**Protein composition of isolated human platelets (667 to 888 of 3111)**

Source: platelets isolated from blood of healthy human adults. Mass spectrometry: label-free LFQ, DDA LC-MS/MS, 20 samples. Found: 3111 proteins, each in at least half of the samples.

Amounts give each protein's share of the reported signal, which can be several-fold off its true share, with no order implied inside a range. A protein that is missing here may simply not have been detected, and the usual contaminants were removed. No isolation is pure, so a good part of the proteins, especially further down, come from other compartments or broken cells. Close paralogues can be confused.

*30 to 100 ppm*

| Gene name | Protein name | Usual location |
| --- | --- | --- |
| ACO1 | Cytoplasmic aconitate hydratase | cytoplasm and cytosol |
| ACOX1 | Peroxisomal acyl-coenzyme A oxidase 1 | peroxisome |
| ACTBL2 | Beta-actin-like protein 2 | cytoplasm and cytoskeleton |
| ADCY6 | Adenylate cyclase type 6 | cell membrane and cell projection |
| ADD1 | Alpha-adducin | cytoplasm and cytoskeleton |
| ADD3 | Gamma-adducin | cytoplasm and cytoskeleton |
| ALDH16A1 | Aldehyde dehydrogenase family 16 member A1 |  |
| ALDOC | Fructose-bisphosphate aldolase C |  |
| ANO10 | Anoctamin-10 | cell membrane |
| AP1G1 | AP-1 complex subunit gamma-1 | Golgi and cytoplasmic vesicle |
| AP2A1 | AP-2 complex subunit alpha-1 | cell membrane and membrane |
| APPL2 | DCC-interacting protein 13-beta | early endosome membrane and nucleus |
| ARHGEF7 | Rho guanine nucleotide exchange factor 7 | cell junction and focal adhesion |
| ARL8A | ADP-ribosylation factor-like protein 8A | late endosome membrane and lysosome |
| ASL | Argininosuccinate lyase |  |
| ATL1 | Atlastin-1 | endoplasmic reticulum and Golgi |
| ATP5F1D | ATP synthase F(1) complex subunit delta, mitochondrial | mitochondrion |
| ATP5MG | ATP synthase F(0) complex subunit g, mitochondrial | mitochondrion |
| ATP5PO | ATP synthase peripheral stalk subunit OSCP, mitochondrial | mitochondrion |
| ATP6V1B2 | V-type proton ATPase subunit B, brain isoform | apical cell membrane and melanosome |
| BLVRB | Flavin reductase (NADPH) | cytoplasm |
| BRK1 | Protein BRICK1 | cytoplasm and cytoskeleton |
| BSG | Basigin | melanosome and cell membrane |
| C1orf198 | Uncharacterized protein C1orf198 | cytoplasm |
| CACYBP | Calcyclin-binding protein | nucleus and cytoplasm |
| CAPN2 | Calpain-2 catalytic subunit | cytoplasm and cell membrane |
| CCS | Copper chaperone for superoxide dismutase | cytoplasm |
| CD2AP | CD2-associated protein | cytoplasm and cytoskeleton |
| CD63 | CD63 antigen | cell membrane and lysosome |
| CD99 | CD99 antigen | membrane |
| CDV3 | Protein CDV3 homolog | cytoplasm |
| CHCHD3 | MICOS complex subunit MIC19 | mitochondrion and cytoplasm |
| CLEC1B | C-type lectin domain family 1 member B | membrane |
| CLIP1 | CAP-Gly domain-containing linker protein 1 | cytoplasm and cytoskeleton |
| CLIP2 | CAP-Gly domain-containing linker protein 2 | cytoplasm and cytoskeleton |
| COMT | Catechol O-methyltransferase | cytoplasm and cell membrane |
| COPE | Coatomer subunit epsilon | cytoplasm and Golgi |
| COPS4 | COP9 signalosome complex subunit 4 | cytoplasm and nucleus |
| COX6C | Cytochrome c oxidase subunit 6C | mitochondrion |
| COX7C | Cytochrome c oxidase subunit 7C, mitochondrial | mitochondrion |
| CRACD | Capping protein-inhibiting regulator of actin dynamics | cytoplasm and cytosol |
| CTSD | Cathepsin D | lysosome and melanosome |
| CYC1 | Cytochrome c1, heme protein, mitochondrial | mitochondrion |
| CYRIB | CYFIP-related Rac1 interactor B | membrane and mitochondrion |
| CZIB | CXXC motif containing zinc binding protein |  |
| DAP | Death-associated protein 1 |  |
| DAPP1 | Dual adapter for phosphotyrosine and 3-phosphotyrosine and 3-phosphoinositide | cytoplasm and membrane |
| DDB1 | DNA damage-binding protein 1 | cytoplasm and nucleus |
| DDHD2 | Triacylglycerol hydrolase DDHD2 | cytoplasm and cytosol |
| DDT/DDTL | D-dopachrome decarboxylase | cytoplasm |
| DENND3 | DENN domain-containing protein 3 | cytoplasm |
| DHRS7 | Dehydrogenase/reductase SDR family member 7 | endoplasmic reticulum |
| DLST | Dihydrolipoyllysine-residue succinyltransferase component of 2-oxoglutarate dehydrogenase complex, mitochondrial | mitochondrion and nucleus |
| DNAJB11 | DnaJ homolog subfamily B member 11 | endoplasmic reticulum |
| DNM1 | Dynamin-1 | cell membrane and membrane |
| DOCK7 | Dedicator of cytokinesis protein 7 | cell projection and axon |
| DOCK8 | Dedicator of cytokinesis protein 8 | cytoplasm and cell membrane |
| DOK1 | Docking protein 1 | cytoplasm and nucleus |
| DOK2 | Docking protein 2 |  |
| DPP3 | Dipeptidyl peptidase 3 | cytoplasm and cytosol |
| DYNLL1 | Dynein light chain 1, cytoplasmic | cytoplasm and cytoskeleton |
| ECE1 | Endothelin-converting enzyme 1 | cell membrane |
| ECHS1 | Enoyl-CoA hydratase, mitochondrial | mitochondrion |
| EEA1 | Early endosome antigen 1 | cytoplasm and early endosome membrane |
| EIF4B | Eukaryotic translation initiation factor 4B |  |
| EIF4E | Eukaryotic translation initiation factor 4E | cytoplasm and p-body |
| EIF4G2 | Eukaryotic translation initiation factor 4 gamma 2 |  |
| ELOB | Elongin-B | nucleus |
| ELOC | Elongin-C | nucleus |
| ETFB | Electron transfer flavoprotein subunit beta | mitochondrion |
| FAH | Fumarylacetoacetase |  |
| FES | Tyrosine-protein kinase Fes/Fps | cytoplasm and cytosol |
| FKBP3 | Peptidyl-prolyl cis-trans isomerase FKBP3 | nucleus |
| FLOT1 | Flotillin-1 | cell membrane and endosome |
| FRMD4B | FERM domain-containing protein 4B | cytoplasm and cytoskeleton |
| FYN | Tyrosine-protein kinase Fyn | cytoplasm and nucleus |
| GAS2L1 | GAS2-like protein 1 | cytoplasm and cytoskeleton |
| GBE1 | 1,4-alpha-glucan-branching enzyme |  |
| GCLM | Glutamate--cysteine ligase regulatory subunit |  |
| GIT1 | ARF GTPase-activating protein GIT1 | cytoplasm and synapse |
| GLUD1/GLUD2 | Glutamate dehydrogenase 1, mitochondrial | mitochondrion and endoplasmic reticulum |
| GNG11 | Guanine nucleotide-binding protein G(I)/G(S)/G(O) subunit gamma-11 | cell membrane |
| GOT2 | Aspartate aminotransferase, mitochondrial | mitochondrion and cell membrane |
| GPX4 | Phospholipid hydroperoxide glutathione peroxidase GPX4 | mitochondrion and cytoplasm |
| GRHPR | Glyoxylate reductase/hydroxypyruvate reductase |  |
| GSS | Glutathione synthetase |  |
| GSTM2 | Glutathione S-transferase Mu 2 | cytoplasm |
| GSTM5 | Glutathione S-transferase Mu 5 | cytoplasm |
| GTPBP2 | GTP-binding protein 2 |  |
| GUCY1A1 | Guanylate cyclase soluble subunit alpha-1 | cytoplasm |
| GUCY1B1 | Guanylate cyclase soluble subunit beta-1 | cytoplasm |
| HCLS1 | Hematopoietic lineage cell-specific protein | membrane and cytoplasm |
| HDHD2 | Haloacid dehalogenase-like hydrolase domain-containing protein 2 |  |
| HINT2 | Adenosine 5'-monophosphoramidase HINT2 | mitochondrion |
| HNRNPH1 | Heterogeneous nuclear ribonucleoprotein H | nucleus and nucleoplasm |
| HRG | Histidine-rich glycoprotein | secreted |
| HSD17B10 | 3-hydroxyacyl-CoA dehydrogenase type-2 | mitochondrion |
| HSPE1 | 10 kDa heat shock protein, mitochondrial | mitochondrion |
| HTT | Huntingtin | cytoplasm and nucleus |
| IREB2 | Iron-responsive element-binding protein 2 | cytoplasm |
| ISOC1 | Isochorismatase domain-containing protein 1 |  |
| ITPR2 | Inositol 1,4,5-trisphosphate-gated calcium channel ITPR2 | endoplasmic reticulum and cytoplasmic vesicle |
| IVD | Isovaleryl-CoA dehydrogenase, mitochondrial | mitochondrion |
| KLC1 | Kinesin light chain 1 | cell projection and growth cone |
| KTN1 | Kinectin | endoplasmic reticulum |
| LCP1 | Plastin-2 | cytoplasm and cytoskeleton |
| LIMA1 | LIM domain and actin-binding protein 1 | cytoplasm and cell junction |
| LPP | Lipoma-preferred partner | nucleus and cytoplasm |
| M6PR | Cation-dependent mannose-6-phosphate receptor | lysosome |
| MAGED2 | Melanoma-associated antigen D2 |  |
| MAPK1 | Mitogen-activated protein kinase 1 | cytoplasm and cytoskeleton |
| MCU | Calcium uniporter protein, mitochondrial | mitochondrion |
| MINDY1 | Ubiquitin carboxyl-terminal hydrolase MINDY-1 |  |
| MPRIP | Myosin phosphatase Rho interacting protein |  |
| MPST | 3-mercaptopyruvate sulfurtransferase | cytoplasm and mitochondrion |
| MTMR12 | Myotubularin-related protein 12 | cytoplasm and sarcoplasmic reticulum |
| MTSS1 | Protein MTSS 1 | cytoplasm and cytoskeleton |
| MVP | Major vault protein | cytoplasm and nucleus |
| MYO1C | Unconventional myosin-Ic | cytoplasm and nucleus |
| MYO5A | Unconventional myosin-Va |  |
| NAPRT | Nicotinate phosphoribosyltransferase | cytoplasm and cytosol |
| NCKAP1L | Nck-associated protein 1-like | cell membrane and cytoplasm |
| NDUFC2 | NADH dehydrogenase [ubiquinone] 1 subunit C2 | mitochondrion |
| NID2 | Nidogen-2 | secreted and extracellular space |
| NIPSNAP3A | Protein NipSnap homolog 3A | cytoplasm and cytosol |
| NPLOC4 | Nuclear protein localization protein 4 homolog | cytoplasm and cytosol |
| NSF | Vesicle-fusing ATPase | cytoplasm |
| NT5C3A | Cytosolic 5'-nucleotidase 3A | cytoplasm and endoplasmic reticulum |
| NUTF2 | Nuclear transport factor 2 | cytoplasm and cytosol |
| OGDH | 2-oxoglutarate dehydrogenase complex component E1 | mitochondrion and nucleus |
| OPA1 | Dynamin-like GTPase OPA1, mitochondrial | mitochondrion |
| PABPC1/PABPC3 | Polyadenylate-binding protein 1 | cytoplasm and stress granule |
| PCBP2 | Poly(rC)-binding protein 2 | nucleus and cytoplasm |
| PFAS | Phosphoribosylformylglycinamidine synthase | cytoplasm |
| PGRMC1 | Membrane-associated progesterone receptor component 1 | microsome membrane and smooth endoplasmic reticulum membrane |
| PIK3R1 | Phosphatidylinositol 3-kinase regulatory subunit alpha |  |
| PIP4K2B | Phosphatidylinositol 5-phosphate 4-kinase type-2 beta | endoplasmic reticulum and cell membrane |
| PLCG2 | 1-phosphatidylinositol 4,5-bisphosphate phosphodiesterase gamma-2 | membrane raft |
| PLEKHO2 | Pleckstrin homology domain-containing family O member 2 |  |
| PLG | Plasminogen | secreted |
| PLS3 | Plastin-3 | cytoplasm |
| PLXNA4 | Plexin-A4 | cell membrane |
| PLXNB2 | Plexin-B2 | cell membrane |
| PMVK | Phosphomevalonate kinase | cytoplasm and cytosol |
| PPA2 | Inorganic pyrophosphatase 2, mitochondrial | mitochondrion |
| PPM1F | Protein phosphatase 1F |  |
| PPP1R7 | Protein phosphatase 1 regulatory subunit 7 | nucleus |
| PPP2CA | Serine/threonine-protein phosphatase 2A catalytic subunit alpha isoform | cytoplasm and nucleus |
| PPP3R1 | Calcineurin subunit B type 1 | cytoplasm and cytosol |
| PPP6R3 | Serine/threonine-protein phosphatase 6 regulatory subunit 3 | cytoplasm and nucleus |
| PSMA3 | Proteasome subunit alpha type-3 | cytoplasm and nucleus |
| PSMA4 | Proteasome subunit alpha type-4 | cytoplasm and nucleus |
| PSMB1 | Proteasome subunit beta type-1 | cytoplasm and nucleus |
| PSMB8 | Proteasome subunit beta type-8 | cytoplasm and nucleus |
| PSMC3 | 26S proteasome regulatory subunit 6A | cytoplasm and nucleus |
| PSMC4 | 26S proteasome regulatory subunit 6B | cytoplasm and nucleus |
| PSMC5 | 26S proteasome regulatory subunit 8 | cytoplasm and nucleus |
| PSMC6 | 26S proteasome regulatory subunit 10B | cytoplasm and nucleus |
| PSMD11 | 26S proteasome non-ATPase regulatory subunit 11 | nucleus and cytoplasm |
| PSMD13 | 26S proteasome non-ATPase regulatory subunit 13 |  |
| PSME2 | Proteasome activator complex subunit 2 |  |
| PTBP1 | Polypyrimidine tract-binding protein 1 | nucleus |
| PTPN1 | Tyrosine-protein phosphatase non-receptor type 1 | endoplasmic reticulum |
| PTPN11 | Tyrosine-protein phosphatase non-receptor type 11 | cytoplasm and nucleus |
| RAB18 | Ras-related protein Rab-18 | endoplasmic reticulum and Golgi |
| RAB6B | Ras-related protein Rab-6B | Golgi and endoplasmic reticulum |
| RAB8B | Ras-related protein Rab-8B | cell membrane and cytoplasmic vesicle |
| RALA | Ras-related protein Ral-A | cell membrane and cleavage furrow |
| RALB | Ras-related protein Ral-B | cell membrane and midbody |
| RANBP1 | Ran-specific GTPase-activating protein |  |
| RASA1 | Ras GTPase-activating protein 1 | cytoplasm |
| RDX | Radixin | cell membrane and cytoplasm |
| RENBP | N-acylglucosamine 2-epimerase |  |
| RNF213 | E3 ubiquitin-protein ligase RNF213 | cytoplasm and cytosol |
| RUFY1 | RUN and FYVE domain-containing protein 1 | early endosome membrane |
| SARS1 | Serine--tRNA ligase, cytoplasmic | cytoplasm and nucleus |
| SCAMP2 | Secretory carrier-associated membrane protein 2 | Golgi and recycling endosome membrane |
| SEC23A | Protein transport protein Sec23A | cytoplasmic vesicle and copii-coated vesicle membrane |
| SEC31A | Protein transport protein Sec31A | cytoplasm and cytoplasmic vesicle |
| SERPINE2 | Glia-derived nexin | secreted and extracellular space |
| SFXN3 | Sideroflexin-3 | mitochondrion |
| SH3GLB1 | Endophilin-B1 | cytoplasm and Golgi |
| SMIM1 | Small integral membrane protein 1 | cell membrane |
| SNAP29 | Synaptosomal-associated protein 29 | cytoplasm and Golgi |
| SPECC1 | Cytospin-B | nucleus and membrane |
| SPTA1 | Spectrin alpha chain, erythrocytic 1 | cytoplasm and cytoskeleton |
| STK10 | Serine/threonine-protein kinase 10 | cell membrane |
| STK4 | Serine/threonine-protein kinase 4 | cytoplasm and nucleus |
| STON2 | Stonin-2 | cytoplasm and membrane |
| STRN3 | Striatin-3 | cytoplasm and membrane |
| STT3B | Dolichyl-diphosphooligosaccharide--protein glycosyltransferase subunit STT3B | endoplasmic reticulum |
| STX4 | Syntaxin-4 | cell membrane and cell projection |
| SUGT1 | Protein SGT1 homolog | cytoplasm and nucleus |
| SUMO3/SUMO4 | Small ubiquitin-related modifier 3 | cytoplasm and nucleus |
| TANGO2 | Transport and Golgi organization protein 2 homolog | cytoplasm and mitochondrion |
| TAOK1 | Serine/threonine-protein kinase TAO1 | cytoplasm |
| TAOK3 | Serine/threonine-protein kinase TAO3 | cytoplasm and cell membrane |
| TC2N | Tandem C2 domains nuclear protein | nucleus |
| TLN2 | Talin-2 | cytoplasm and cell junction |
| TMEM109 | Voltage-gated monoatomic cation channel TMEM109 | nucleus and endoplasmic reticulum |
| TMEM43 | Transmembrane protein 43 | endoplasmic reticulum and nucleus |
| TMEM63A | Mechanosensitive cation channel TMEM63A | lysosome and early endosome membrane |
| TPP1 | Tripeptidyl-peptidase 1 | lysosome and melanosome |
| TRIM58 | E3 ubiquitin-protein ligase TRIM58 |  |
| TRIP10 | Cdc42-interacting protein 4 | cytoplasm and cytoskeleton |
| TSN | Translin | cytoplasm and nucleus |
| UACA | Uveal autoantigen with coiled-coil domains and ankyrin repeats | nucleus and cytoplasm |
| UBE2D2/UBE2D3 | Ubiquitin-conjugating enzyme E2 D2 |  |
| UBE2J1 | Ubiquitin-conjugating enzyme E2 J1 | endoplasmic reticulum |
| USO1 | General vesicular transport factor p115 | cytoplasm and cytosol |
| USP15 | Ubiquitin carboxyl-terminal hydrolase 15 | cytoplasm and nucleus |
| USP47 | Ubiquitin carboxyl-terminal hydrolase 47 | cytoplasm |
| USP9X | Ubiquitin carboxyl-terminal hydrolase 9X | cytoplasm and cytosol |
| VAMP3 | Vesicle-associated membrane protein 3 | early endosome membrane and recycling endosome membrane |
| VPS13A | Intermembrane lipid transfer protein VPS13A | mitochondrion and endoplasmic reticulum |
| VPS13C | Intermembrane lipid transfer protein VPS13C | mitochondrion and lipid droplet |
| VPS26B | Vacuolar protein sorting-associated protein 26B | cytoplasm and membrane |
| VSIR | V-type immunoglobulin domain-containing suppressor of T-cell activation | cell membrane |
| XPO7 | Exportin-7 | cytoplasm and nucleus |
| ZMPSTE24 | CAAX prenyl protease 1 homolog | endoplasmic reticulum and nucleus |
| ZNF185 | Zinc finger protein 185 | cytoplasm and cytoskeleton |
| ZZEF1 | Zinc finger ZZ-type and EF-hand domain-containing protein 1 |  |